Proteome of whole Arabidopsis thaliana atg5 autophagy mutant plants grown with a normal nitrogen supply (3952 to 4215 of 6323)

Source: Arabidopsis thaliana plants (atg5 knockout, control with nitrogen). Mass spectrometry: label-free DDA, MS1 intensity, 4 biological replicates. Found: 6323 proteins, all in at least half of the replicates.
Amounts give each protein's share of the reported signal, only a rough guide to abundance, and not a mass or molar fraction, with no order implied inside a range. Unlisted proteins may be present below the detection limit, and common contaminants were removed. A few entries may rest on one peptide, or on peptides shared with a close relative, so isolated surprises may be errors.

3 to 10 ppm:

| gene name | name |
| --- | --- |
| AAO | L-ascorbate oxidase |
| AAPT1 | Choline/ethanolaminephosphotransferase 1 |
| ABCB4 | ABC transporter B family member 4 |
| ACBP2 | Acyl-CoA-binding domain-containing protein 2 |
| ACP2 | Acyl carrier protein 2, chloroplastic |
| AGD14 | Probable ADP-ribosylation factor GTPase-activating protein AGD14 |
| AHP5 | Histidine-containing phosphotransfer protein 5 |
| AIG2LC | AIG2-like protein C |
| AOC1 | Allene oxide cyclase 1, chloroplastic |
| APC7 | Anaphase-promoting complex subunit 7 |
| APXT | L-ascorbate peroxidase T, chloroplastic |
| ASB1 | Anthranilate synthase beta subunit 1, chloroplastic |
| ASN1 | Asparagine synthetase [glutamine-hydrolyzing] 1 |
| At1g02335 | Germin-like protein subfamily 2 member 2 |
| At1g03210 | Uncharacterized protein |
| At1g03900 | Uncharacterized protein At1g03900 |
| AT1G04130.1 | tetratricopeptide repeat 2 |
| At1g04680 | Probable pectate lyase 1 |
| At1g06060 | LisH and RanBPM domains containing protein |
| AT1G09850.1 | xylem bark cysteine peptidase 3 |
| At1g10580 | Pre-mRNA-processing factor 17 |
| At1g20970 | Calponin-like domain protein |
| At1g21660 | AT1G21660 protein |
| At1g21680 | DPP6 N-terminal domain-like protein |
| At1g24610 | (thale cress) hypothetical protein |
| At1g27150 | T7N9.21 |
| At1g30070 | Calcyclin-binding protein |
| At1g36730 | Probable eukaryotic translation initiation factor 5-1 |
| At1g42440 | At1g42440/F7F22_7 |
| At1g47840 | Hexokinase-like 1 protein |
| At1g53645 | Uncharacterized protein At1g53645 |
| At1g53900 | Translation initiation factor eIF2B subunit alpha |
| At1g72170 | MICOS complex subunit Mic10 |
| At1g76050 | RNA pseudouridine synthase 2, chloroplastic |
| At1g76280 | Pentatricopeptide repeat-containing protein At1g76280 |
| At2g03430 | Putative ankyrin |
| At2g07725 | Large ribosomal subunit protein uL5m |
| At2g18770 | Signal recognition particle receptor subunit beta |
| At2g23370 | Cyclin delta-3 |
| At2g23820 | 5'-deoxynucleotidase |
| At2g32150 | XMP-specific phosphatase |
| At2g43180 | Phosphoenolpyruvate carboxylase family protein |
| AT2G45730.1 | tRNA methyltransferase 6 |
| At3g02220 | Small acidic-like protein |
| At3g02710 | ARM repeat superfamily protein |
| At3g02900 | Low-density receptor-like protein |
| At3g04820 | Pseudouridine synthase family protein |
| At3g05230 | Signal peptidase complex subunit 3A |
| AT3G06670.2 | PLATINUM SENSITIVE 2 LIKE, Suppressor of MEK 1 |
| At3g07570 | Cytochrome b561 and DOMON domain-containing protein At3g07570 |
| At3g07660 | Flocculation protein (DUF1296) |
| At3g07670 | Rubisco methyltransferase family protein |
| At3g07810 | Putative RNA-binding protein |
| At3g13560 | Glucan endo-1,3-beta-glucosidase 4 |
| AT3G18035.1 |  |
| At3g18410 | NADH dehydrogenase [ubiquinone] 1 beta subcomplex subunit 10-B |
| At3g23450 | Uncharacterized protein At3g23450 |
| At3g27570 | AT3g27570/MMJ24_12 |
| At3g32930 | 6,7-dimethyl-8-ribityllumazine synthase |
| At3g45310 | Thiol protease aleurain-like |
| At3g48140 | (thale cress) hypothetical protein |
| At3g52920 | Uncharacterized protein At3g52920 |
| At3g53980 | (thale cress) hypothetical protein |
| At3g55020 | Ypt/Rab-GAP domain of gyp1p superfamily protein |
| At3g57990 | Uncharacterized protein |
| At3g59650 | Large ribosomal subunit protein mL43 |
| AT3G59820.2 | leucine zipper-EF-hand-containing transmembrane protein 1 |
| At3g59840 | Allyl alcohol dehydrogenase-like protein |
| At3g62580 | Late embryogenesis abundant protein (LEA) family protein |
| At3g63000 | NPL4-like protein 1 |
| At4g01290 | Conserved Binding of eIF4E 1 |
| At4g02480 | Uncharacterized protein At4g02480 |
| At4g06599 | Ubiquitin-like domain-containing CTD phosphatase |
| At4g07390 | Mannose-P-dolichol utilization defect 1 protein homolog 2 |
| At4g08960 | Serine/threonine-protein phosphatase 2A activator |
| AT4G10030.1 | Alpha/beta hydrolase domain 11 |
| At4g12490 | pEARLI1-like lipid transfer protein 2 |
| At4g12770 | Auxilin-related protein 2 |
| At4g18970 | GDSL esterase/lipase At4g18970 |
| At4g20840 | Berberine bridge enzyme-like 21 |
| At4g22485 | Bifunctional inhibitor/lipid-transfer protein/seed storage 2S albumin superfamily protein |
| At4g25680 | PPPDE domain-containing protein |
| At4g25870 | At4g25870 |
| At4g26210 | Copia-like retroelement pol polyprotein |
| AT4G29520.1 | Sensitive to Salt1 |
| At4g30330 | PORCUPINE LIKE, Sm protein E2 |
| At4g30600 | AT4g30600/F17I23_60 |
| At4g31810 | Small ribosomal subunit protein mS47 |
| At4g31890 | ARM repeat superfamily protein |
| At4g33110 | S-adenosyl-L-methionine-dependent methyltransferases superfamily protein |
| At4g37660 | AT4g37660/F19F18_150 |
| At4g38930 | Ubiquitin fusion degradation UFD1 family protein |
| At4g39420 | Spatacsin carboxy-terminus protein |
| At4g39680 | SAP domain-containing protein |
| At5g02590 | Tetratricopeptide repeat (TPR)-like superfamily protein |
| At5g03905 | Iron-sulfur assembly protein IscA-like 2, mitochondrial |
| At5g07360 | Amidase family protein |
| AT5G08050.1 |  |
| At5g10070 | 18S rRNA aminocarboxypropyltransferase |
| At5g10730 | NAD(P)-binding domain-containing protein |
| At5g11280 | (thale cress) hypothetical protein |
| At5g11750 | Ribosomal protein L19 family protein |
| At5g14120 | (thale cress) hypothetical protein |
| At5g14170 | SWI/SNF complex component SNF12 homolog |
| At5g14540 | AT5G14540 protein |
| At5g16730 | WEB family protein At5g16730, chloroplastic |
| At5g19050 | Uncharacterized protein |
| At5g20550 | (thale cress) hypothetical protein |
| At5g23390 | AT5g23390/T32G24_2 |
| At5g23890 | AT5G23890 protein |
| At5g26110 | non-specific serine/threonine protein kinase |
| At5g27390 | PsbP C-terminal domain-containing protein |
| At5g27760 | HYPOXIA-INDUCED GENE DOMAIN 2 |
| AT5G39690.1 | NAC domain containing protein 93 |
| AT5G40510.2 |  |
| AT5G42090.1 |  |
| At5g48220 | indole-3-glycerol-phosphate synthase |
| At5g48440 | FAD-dependent oxidoreductase domain-containing protein 1 |
| At5g52960 | (thale cress) hypothetical protein |
| At5g53070 | Large ribosomal subunit protein bL9c |
| At5g55670 | (thale cress) hypothetical protein |
| At5g58100 | Transmembrane protein |
| At5g58200 | Phosphoesterase |
| AT5G64670.1 |  |
| At5g65840 | Thioredoxin superfamily protein |
| At5g67220 | tRNA-dihydrouridine(16/17) synthase [NAD(P)(+)] |
| ATAB2 | Protein TAB2 homolog, chloroplastic |
| ATG4A | Cysteine protease ATG4a |
| ATJ10 | Chaperone protein dnaJ 10 |
| ATJ2 | Chaperone protein dnaJ 2 |
| BCAT6 | Branched-chain-amino-acid aminotransferase 6 |
| BUB3.1 | Mitotic checkpoint protein BUB3.1 |
| CALS10 | Callose synthase 10 |
| CAMTA3 | Calmodulin-binding transcription activator 3 |
| CCR4-1 | Carbon catabolite repressor protein 4 homolog 1 |
| CDC48E | Cell division control protein 48 homolog E |
| CDC73 | Protein CDC73 homolog |
| CER16 | Protein ECERIFERUM 16 |
| CESA7 | Cellulose synthase A catalytic subunit 7 [UDP-forming] |
| ChiC | Class V chitinase |
| CID6 | Polyadenylate-binding protein-interacting protein 6 |
| CNGC1 | Cyclic nucleotide-gated ion channel 1 |
| COG6 | Conserved oligomeric Golgi complex subunit 6 |
| COG8 | Conserved oligomeric Golgi complex subunit 8 |
| COX1 | Cytochrome c oxidase subunit 1 |
| CPK21 | Calcium-dependent protein kinase 21 |
| CpNIFS3 | Probable L-cysteine desulfhydrase, chloroplastic |
| CYP18-2 | Peptidyl-prolyl cis-trans isomerase CYP18-2 |
| CYP97C1 | Carotene epsilon-monooxygenase, chloroplastic |
| CYS4 | Cysteine proteinase inhibitor 4 |
| CYS7 | Cysteine proteinase inhibitor 7 |
| DCR | BAHD acyltransferase DCR |
| DEGP8 | Protease Do-like 8, chloroplastic |
| DGR1 | Protein DUF642 L-GALACTONO-1,4-LACTONE-RESPONSIVE GENE 1 |
| DJA6 | Chaperone protein dnaJ A6, chloroplastic |
| ELP5 | Elongator complex protein 5 |
| ERDJ2B | DnaJ protein ERDJ2B |
| ETFQO | Electron transfer flavoprotein-ubiquinone oxidoreductase, mitochondrial |
| EXPA11 | Expansin-A11 |
| EYA | Protein phosphatase EYA |
| FER | Receptor-like protein kinase FERONIA |
| FKBP20-2 | Peptidyl-prolyl cis-trans isomerase FKBP20-2, chloroplastic |
| FLS3 | Flavonol synthase 3 |
| FPP6 | Filament-like plant protein 6 |
| GASA4 | Gibberellin-regulated protein 4 |
| GCS2 | Alpha-glucosidase 2 |
| GPAT9 | Glycerol-3-phosphate acyltransferase 9 |
| GRV2 | DnaJ homolog subfamily C GRV2 |
| GSTF12 | Glutathione S-transferase F12 |
| GSTU25 | Glutathione S-transferase U25 |
| HDA6 | Histone deacetylase 6 |
| HEN2 | DExH-box ATP-dependent RNA helicase DExH10 |
| IREH1 | Probable serine/threonine protein kinase IREH1 |
| ISA2 | Isoamylase 2, chloroplastic |
| JMJ21 | Lysine-specific demethylase JMJ21 |
| LCD | L-cysteine desulfhydrase |
| LHCB2.1 | Chlorophyll a-b binding protein 2.1, chloroplastic |
| LIP5 | Protein HOMOLOG OF MAMMALIAN LYST-INTERACTING PROTEIN 5 |
| LPCAT2 | Lysophospholipid acyltransferase 2 |
| LSF2 | Phosphoglucan phosphatase LSF2, chloroplastic |
| MAG5 | Protein transport protein SEC16A homolog |
| MBS2 | Protein METHYLENE BLUE SENSITIVITY 2 |
| MES15 | Putative methylesterase 15, chloroplastic |
| MFDX2 | Adrenodoxin-like protein 2, mitochondrial |
| MIA40 | Mitochondrial intermembrane space import and assembly protein 40 homolog |
| MORF1 | Multiple organellar RNA editing factor 1, mitochondrial |
| MSR1 | Protein MANNAN SYNTHESIS-RELATED 1 |
| MSRB3 | Peptide methionine sulfoxide reductase B3 |
| NIT2 | Nitrilase 2 |
| NPY3 | Phototropic-responsive NPH3 family protein NPY3 |
| NUDT6 | Nudix hydrolase 6 |
| NUP205 | Nuclear pore complex protein NUP205 |
| OEP37 | Outer envelope pore protein 37, chloroplastic |
| OEP61 | Outer envelope protein 61 |
| OPR2 | 12-oxophytodienoate reductase 2 |
| ORRM2 | Organelle RRM domain-containing protein 2, mitochondrial |
| P58IPK | DnaJ protein P58IPK homolog |
| PAE1 | Proteasome subunit alpha type-5-A |
| PBC2 | Proteasome subunit beta type-3-B |
| PCK2 | Phosphoenolpyruvate carboxykinase (ATP) 2 |
| PDE338 | Protein PIGMENT DEFECTIVE 338, chloroplastic |
| PDIL5-4 | Protein disulfide-isomerase 5-4 |
| PER42 | Peroxidase 42 |
| PEX19-1 | Peroxisome biogenesis protein 19-1 |
| PGM | Phosphoglycerate mutase-like protein |
| PGR3 | Pentatricopeptide repeat-containing protein At4g31850, chloroplastic |
| PGR5 | Protein PROTON GRADIENT REGULATION 5, chloroplastic |
| PIMT1 | Protein-L-isoaspartate O-methyltransferase 1 |
| PLC7 | Phosphoinositide phospholipase C 7 |
| POSF21 | Probable transcription factor PosF21 |
| PP7 | Serine/threonine-protein phosphatase 7 |
| PPD2 | PsbP domain-containing protein 2, chloroplastic |
| PUB4 | U-box domain-containing protein 4 |
| PUX1 | Plant UBX domain-containing protein 1 |
| PUX7 | Plant UBX domain-containing protein 7 |
| PWP2 | Periodic tryptophan protein 2 |
| PXG4 | Probable peroxygenase 4 |
| PXN | Peroxisomal nicotinamide adenine dinucleotide carrier |
| RABA4B | Ras-related protein RABA4b |
| RABB1B | Ras-related protein RABB1b |
| RABG3A | Ras-related protein RABG3a |
| RAD23A | Probable ubiquitin receptor RAD23a |
| RAD52-1 | DNA repair RAD52-like protein 1, mitochondrial |
| RAF24 | RAF-like serine/threonine-protein kinase 24 |
| RGP3 | UDP-arabinopyranose mutase 3 |
| RMD5 | Protein RMD5 homolog |
| RNR2A | Ribonucleoside-diphosphate reductase small chain A |
| RPL13AD | Large ribosomal subunit protein uL13w |
| RPL26B | Large ribosomal subunit protein uL24y |
| RPP0A | Large ribosomal subunit protein uL10z |
| RPP8 | Disease resistance protein RPP8 |
| RRP41 | Exosome complex component RRP41 homolog |
| SARD4 | Protein SAR DEFICIENT 4 |
| SCYL2B | SCY1-like protein 2 B |
| SDH2-2 | Succinate dehydrogenase [ubiquinone] iron-sulfur subunit 2, mitochondrial |
| SDH7B | Succinate dehydrogenase subunit 7B, mitochondrial |
| SDHAF2 | Succinate dehydrogenase assembly factor 2, mitochondrial |
| SIA1 | Sialyltransferase-like protein 1 |
| SIS3 | E3 ubiquitin-protein ligase SIS3 |
| SMT3 | 24-methylenesterol C-methyltransferase 3 |
| SNX2A | Sorting nexin 2A |
| SRP14 | Signal recognition particle 14 kDa protein |
| STR11 | Rhodanese-like domain-containing protein 11, chloroplastic |
| SYP132 | Syntaxin-132 |
| SYP32 | Syntaxin-32 |
| TAAC | Thylakoid ADP,ATP carrier protein, chloroplastic |
| TOL6 | TOM1-like protein 6 |
| TOM2AH2 | Tetraspanin-18 |
| TON1B | Protein TONNEAU 1b |
| TON2 | Probable serine/threonine-protein phosphatase 2A regulatory subunit B'' subunit TON2 |
| TPR2 | Topless-related protein 2 |
| TRM112A | Multifunctional methyltransferase subunit TRM112 homolog A |
| TRX1 | Thioredoxin H1 |
| UBP4 | Ubiquitin carboxyl-terminal hydrolase 4 |
| UGLYAH | (S)-ureidoglycine aminohydrolase |
| UGT73C5 | UDP-glycosyltransferase 73C5 |
| UGT75C1 | UDP-glycosyltransferase 75C1 |
| URE | Urease |
| VHA-c''1 | V-type proton ATPase subunit c''1 |
| VHA-d2 | V-type proton ATPase subunit d2 |
| VPS18 | Vacuolar sorting protein 18 |
| VPS35B | Vacuolar protein sorting-associated protein 35B |
| VSR7 | Vacuolar-sorting receptor 7 |
| XI-H | Myosin-14 |